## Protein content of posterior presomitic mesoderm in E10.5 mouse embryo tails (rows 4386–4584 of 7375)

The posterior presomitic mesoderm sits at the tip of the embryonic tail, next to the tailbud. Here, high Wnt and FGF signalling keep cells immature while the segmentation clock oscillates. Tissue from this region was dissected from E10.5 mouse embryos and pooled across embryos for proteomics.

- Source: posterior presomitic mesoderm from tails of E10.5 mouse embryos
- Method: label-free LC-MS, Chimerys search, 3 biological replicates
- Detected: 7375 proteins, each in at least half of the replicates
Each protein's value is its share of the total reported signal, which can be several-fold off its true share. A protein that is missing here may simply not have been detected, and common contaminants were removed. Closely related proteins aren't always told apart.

- Cactin – Splicing factor Cactin — 9 ppm
- Gbp7 – Guanylate-binding protein 7 — 9 ppm
- Mrps6 – Small ribosomal subunit protein bS6m — 9 ppm
- Braf – Serine/threonine-protein kinase B-raf — 9 ppm
- Wdr35 – WD repeat-containing protein 35 — 9 ppm
- Tprkb – EKC/KEOPS complex subunit Tprkb — 9 ppm
- Hagh – Hydroxyacyl glutathione hydrolase — 9 ppm
- Dnajc19 – Mitochondrial import inner membrane translocase subunit TIM14 — 9 ppm
- Ak1 – Adenylate kinase isoenzyme 1 — 9 ppm
- Chm – Rab proteins geranylgeranyltransferase component A 1 — 8.9 ppm
- Ripk1 – Receptor-interacting serine/threonine-protein kinase 1 — 8.9 ppm
- Fgf17 – Fibroblast growth factor — 8.9 ppm
- Hsd17b7 – 3-keto-steroid reductase/17-beta-hydroxysteroid dehydrogenase 7 — 8.9 ppm
- Zbed6 – Zinc finger BED domain-containing protein 6 — 8.9 ppm
- Med19 – Mediator of RNA polymerase II transcription subunit 19 — 8.9 ppm
- Armcx2 – Armadillo repeat-containing X-linked protein 2 — 8.9 ppm
- Maip1 – m-AAA protease-interacting protein 1, mitochondrial — 8.9 ppm
- Abl1 – Tyrosine-protein kinase — 8.9 ppm
- Nradd – Death domain-containing membrane protein NRADD — 8.9 ppm
- Men1 – Menin — 8.9 ppm
- Fhip2a – FHF complex subunit HOOK interacting protein 2A — 8.9 ppm
- Optn – Optineurin — 8.9 ppm
- Htra2 – Putative uncharacterized protein — 8.9 ppm
- Cuedc2 – CUE domain-containing protein 2 — 8.9 ppm
- H2-Ke6 – H2-K region expressed gene 6, isoform CRA_a — 8.8 ppm
- Pias2 – E3 SUMO-protein ligase PIAS2 — 8.8 ppm
- Epn1 – Epsin-1 — 8.8 ppm
- Gstk1 – Glutathione S-transferase kappa 1 — 8.8 ppm
- Mrpl20 – Large ribosomal subunit protein bL20m — 8.8 ppm
- Prr12 – Proline-rich protein 12 — 8.8 ppm
- Usf2 – Upstream stimulatory factor 2 — 8.8 ppm
- Pithd1 – PITH domain-containing protein 1 — 8.8 ppm
- Bcl9 – B-cell CLL/lymphoma 9 protein — 8.8 ppm
- Fem1b – Protein fem-1 homolog B — 8.8 ppm
- Trim27 – Zinc finger protein RFP — 8.8 ppm
- Man2b1 – Lysosomal alpha-mannosidase — 8.8 ppm
- Gnai1 – Guanine nucleotide-binding protein G(i) subunit alpha-1 — 8.8 ppm
- Atg3 – Ubiquitin-like-conjugating enzyme ATG3 — 8.8 ppm
- Cep350 – Centrosome-associated protein 350 — 8.7 ppm
- Q80WR5 – UPF0688 protein C1orf174 homolog — 8.7 ppm
- Qprt – Nicotinate-nucleotide pyrophosphorylase [carboxylating] — 8.7 ppm
- Mrpl23 – Large ribosomal subunit protein uL23m — 8.7 ppm
- Zfand3 – AN1-type zinc finger protein 3 — 8.7 ppm
- Mpp1 – Membrane protein, palmitoylated — 8.7 ppm
- Rad18 – E3 ubiquitin-protein ligase RAD18 — 8.7 ppm
- Msgn1 – Mesogenin-1 — 8.7 ppm
- Eml3 – Echinoderm microtubule-associated protein-like 3 — 8.7 ppm
- Paxip1 – PAX-interacting protein 1 — 8.7 ppm
- Ednra – Endothelin-1 receptor — 8.7 ppm
- Gabarap – Gamma-aminobutyric acid receptor associated protein, isoform CRA_c — 8.7 ppm
- Cds2 – Phosphatidate cytidylyltransferase 2 — 8.7 ppm
- Tgfbr1 – Receptor protein serine/threonine kinase — 8.7 ppm
- Ndufa3 – NADH dehydrogenase [ubiquinone] 1 alpha subcomplex subunit 3 — 8.7 ppm
- Nucb2 – Nucleobindin-2 — 8.7 ppm
- Itpk1 – Inositol-tetrakisphosphate 1-kinase — 8.7 ppm
- Fermt1 – Fermitin family homolog 1 — 8.7 ppm
- Ppil3 – Peptidyl-prolyl cis-trans isomerase-like 3 — 8.6 ppm
- Dhx35 – DEAH (Asp-Glu-Ala-His) box polypeptide 35 — 8.6 ppm
- Rab24 – RAB24, member RAS oncogene family — 8.6 ppm
- Lactb2 – Endoribonuclease LACTB2 — 8.6 ppm
- Ice1 – Little elongation complex subunit 1 — 8.6 ppm
- Pcgf2 – Polycomb group RING finger protein 2 — 8.6 ppm
- Ndufs4 – NADH dehydrogenase [ubiquinone] iron-sulfur protein 4, mitochondrial — 8.6 ppm
- Mettl26 – Methyltransferase-like 26 — 8.6 ppm
- Fpgs – Folylpolyglutamate synthase, mitochondrial — 8.6 ppm
- Naa16 – N-alpha-acetyltransferase 16, NatA auxiliary subunit — 8.6 ppm
- Ralbp1 – Putative uncharacterized protein — 8.6 ppm
- Tcf4 – Transcription factor 4 — 8.5 ppm
- Arvcf – Splicing regulator ARVCF — 8.5 ppm
- Mga – MAX gene-associated protein — 8.5 ppm
- Kyat3 – Kynurenine--oxoglutarate transaminase 3 — 8.5 ppm
- Cog2 – Conserved oligomeric Golgi complex subunit 2 — 8.5 ppm
- Pde4d – Phosphodiesterase — 8.5 ppm
- Ift172 – Intraflagellar transport protein 172 homolog — 8.5 ppm
- Acvr2b – Activin receptor type-2B — 8.5 ppm
- Ccdc59 – Thyroid transcription factor 1-associated protein 26 — 8.5 ppm
- Pop4 – Ribonuclease P protein subunit p29 — 8.5 ppm
- Rp2 – Protein XRP2 — 8.5 ppm
- Mrpl53 – Large ribosomal subunit protein mL53 — 8.5 ppm
- Pan2 – PAN2-PAN3 deadenylation complex catalytic subunit Pan2 — 8.5 ppm
- Ammecr1l – Putative uncharacterized protein — 8.4 ppm
- Eya3 – Eyes absent homolog — 8.4 ppm
- Clk3 – Dual specificity protein kinase CLK3 — 8.4 ppm
- Sec24d – Sec24 related gene family, member D (S. cerevisiae) — 8.4 ppm
- Epdr1 – Mammalian ependymin-related protein 1 — 8.4 ppm
- Crbn – Protein cereblon — 8.4 ppm
- Lrrc57 – Leucine rich repeat containing 57 — 8.4 ppm
- Ttc38 – Tetratricopeptide repeat protein 38 — 8.4 ppm
- Znf521 – Zinc finger protein 521 — 8.4 ppm
- Gpalpp1 – GPALPP motifs-containing protein 1 — 8.4 ppm
- Poc1a – POC1 centriolar protein homolog A — 8.4 ppm
- Dennd11 – DENN domain-containing protein 11 — 8.4 ppm
- Cdca3 – Cell division cycle-associated protein 3 — 8.4 ppm
- Q3TV85 – Ras-related protein Rab-34 — 8.4 ppm
- 2700097O09Rik – RIKEN cDNA 2700097O09 — 8.4 ppm
- Brd8 – Bromodomain-containing protein 8 — 8.4 ppm
- Lmo7 – LIM domain only 7 — 8.4 ppm
- Tubal3 – Tubulin alpha chain-like 3 — 8.3 ppm
- Coq6 – Ubiquinone biosynthesis monooxygenase COQ6, mitochondrial — 8.3 ppm
- Inpp5f – Phosphatidylinositide phosphatase SAC2 — 8.3 ppm
- Pdzd8 – PDZ domain-containing protein 8 — 8.3 ppm
- Trappc1 – Trafficking protein particle complex 1, isoform CRA_b — 8.3 ppm
- Brms1l – Breast cancer metastasis-suppressor 1-like protein — 8.3 ppm
- Katna1 – Katanin p60 ATPase-containing subunit A1 — 8.3 ppm
- Sco1 – Protein SCO1 homolog, mitochondrial — 8.3 ppm
- Zscan21 – Zinc finger and SCAN domain-containing protein 21 — 8.3 ppm
- Derpc – Decreased expression in renal and prostate cancer protein — 8.3 ppm
- Stam – Putative uncharacterized protein — 8.3 ppm
- Adar – Double-stranded RNA-specific adenosine deaminase — 8.3 ppm
- Cdyl – Chromodomain Y-like protein — 8.3 ppm
- Trmt10a – tRNA methyltransferase 10 homolog A — 8.3 ppm
- Znf787 – Zinc finger protein 787 — 8.3 ppm
- Greb1l – GREB1-like protein — 8.3 ppm
- Hoxc13 – Homeobox protein Hox-C13 — 8.3 ppm
- Fam193b – Protein FAM193B — 8.3 ppm
- Commd5 – COMM domain-containing protein 5 — 8.2 ppm
- Dph7 – Diphthine methyltransferase — 8.2 ppm
- Rabgef1 – Rab5 GDP/GTP exchange factor — 8.2 ppm
- Plekhg5 – Pleckstrin homology domain-containing family G member 5 — 8.2 ppm
- Soat1 – O-acyltransferase — 8.2 ppm
- Ube2d3 – Ubiquitin-conjugating enzyme E2 D3 — 8.2 ppm
- Traf2 – Putative uncharacterized protein — 8.2 ppm
- Ppt2 – Lysosomal thioesterase PPT2 — 8.2 ppm
- Plxna2 – Plexin-A2 — 8.2 ppm
- Adnp2 – Activity-dependent neuroprotector homeobox protein 2 — 8.2 ppm
- Cyp26a1 – Cytochrome P450 26A1 — 8.2 ppm
- Rpp25l – Ribonuclease P protein subunit p25-like protein — 8.2 ppm
- Heatr5a – HEAT repeat-containing protein 5A — 8.2 ppm
- Dab2 – Disabled homolog 2 — 8.1 ppm
- Inpp5b – Type II inositol 1,4,5-trisphosphate 5-phosphatase — 8.1 ppm
- Gon4l – GON-4-like protein — 8.1 ppm
- Lclat1 – Lclat1 protein — 8.1 ppm
- Nedd8 – Ubiquitin-like protein NEDD8 — 8.1 ppm
- Srcap – Snf2-related CREBBP activator protein — 8.1 ppm
- Plekhg3 – Pleckstrin homology domain-containing family G member 3 — 8.1 ppm
- Ess2 – Expressed sequence 2 embryonic lethal, isoform CRA_a — 8.1 ppm
- Orc6 – Origin recognition complex subunit 6 — 8.1 ppm
- Wdr73 – Integrator complex assembly factor WDR73 — 8.1 ppm
- Zfp148 – Zinc finger protein 148 — 8.1 ppm
- Gprasp1 – G-protein coupled receptor-associated sorting protein 1 — 8.1 ppm
- Ptcd2 – Pentatricopeptide repeat-containing protein 2, mitochondrial — 8.1 ppm
- Lrrc58 – Leucine-rich repeat-containing protein 58 — 8.1 ppm
- Mgat2 – Putative uncharacterized protein — 8.1 ppm
- Eif1ad – Probable RNA-binding protein EIF1AD — 8.1 ppm
- Homer1 – Homer protein homolog 1 — 8.1 ppm
- Kctd5 – MKIAA4250 protein — 8 ppm
- Znf318 – Zinc finger protein 318 — 8 ppm
- Dgkz – Diacylglycerol kinase — 8 ppm
- Ppp1r13l – RelA-associated inhibitor — 8 ppm
- Rrp36 – Ribosomal RNA-processing protein 36 homolog — 8 ppm
- Peg3 – Paternally-expressed gene 3 protein — 8 ppm
- Polr2j – DNA-directed RNA polymerase II subunit RPB11 — 8 ppm
- Vezf1 – Vascular endothelial zinc finger 1 — 8 ppm
- Asb6 – Putative uncharacterized protein — 8 ppm
- Tom1 – Putative uncharacterized protein — 8 ppm
- Tcaf2 – TRPM8 channel-associated factor 2 — 8 ppm
- Senp1 – Sentrin-specific protease 1 — 8 ppm
- Rdh13 – Retinol dehydrogenase 13 — 8 ppm
- Tmed3 – Transmembrane emp24 domain-containing protein 3 — 8 ppm
- Cog8 – Conserved oligomeric Golgi complex subunit 8 — 8 ppm
- Ndufb2 – NADH dehydrogenase [ubiquinone] 1 beta subcomplex subunit 2, mitochondrial — 8 ppm
- Aldh3a2 – Aldehyde dehydrogenase — 8 ppm
- Nol4l – Nucleolar protein 4-like — 8 ppm
- Recql – ATP-dependent DNA helicase Q1 — 8 ppm
- Atp1b1 – Sodium/potassium-transporting ATPase subunit beta-1 — 7.9 ppm
- Tubgcp4 – Gamma-tubulin complex component — 7.9 ppm
- Vil1 – Villin-1 — 7.9 ppm
- Tceal3 – Transcription elongation factor A protein-like 3 — 7.9 ppm
- Akr1b8 – Aldose reductase-related protein 2 — 7.9 ppm
- Cmc2 – COX assembly mitochondrial protein 2 homolog — 7.9 ppm
- Efemp2 – EGF-containing fibulin-like extracellular matrix protein 2 — 7.9 ppm
- Edem3 – alpha-1,2-Mannosidase — 7.9 ppm
- Exosc3 – Uncharacterized protein — 7.9 ppm
- Akap11 – A kinase (PRKA) anchor protein 11 — 7.9 ppm
- Spag5 – Sperm-associated antigen 5 — 7.9 ppm
- Tmem9 – Proton-transporting V-type ATPase complex assembly regulator TMEM9 — 7.9 ppm
- Ska3 – SKA complex subunit 3 — 7.9 ppm
- Med29 – Mediator of RNA polymerase II transcription subunit 29 — 7.8 ppm
- Pcdh19 – Protocadherin-19 — 7.8 ppm
- Mpdu1 – Mannose-P-dolichol utilization defect 1 — 7.8 ppm
- Rbis – Ribosomal biogenesis factor — 7.8 ppm
- Dda1 – DET1- and DDB1-associated protein 1 — 7.8 ppm
- Ttc33 – Tetratricopeptide repeat protein 33 — 7.8 ppm
- Colec12 – Collectin-12 — 7.8 ppm
- gag – Gag protein — 7.8 ppm
- Aida – Axin interactor, dorsalization-associated protein — 7.8 ppm
- Rhoc – Rho-related GTP-binding protein RhoC — 7.8 ppm
- Hoxd13 – Homeobox protein Hox-D13 — 7.8 ppm
- Scly – Selenocysteine lyase — 7.8 ppm
- Slc7a6os – Probable RNA polymerase II nuclear localization protein SLC7A6OS — 7.8 ppm
- Timm21 – Mitochondrial import inner membrane translocase subunit Tim21 — 7.8 ppm
- Nt5c – 5'(3')-deoxyribonucleotidase, cytosolic type — 7.8 ppm
- Ttc28 – Tetratricopeptide repeat protein 28 — 7.8 ppm
- Stx6 – Putative uncharacterized protein — 7.8 ppm
- Apoo – MICOS complex subunit Mic26 — 7.7 ppm
- Tnrc6b – Trinucleotide repeat-containing gene 6B protein — 7.7 ppm
- Shf – SH2 domain-containing adapter protein F — 7.7 ppm
- Gpt2 – Alanine aminotransferase 2 — 7.7 ppm
- Mis12 – Protein MIS12 homolog — 7.7 ppm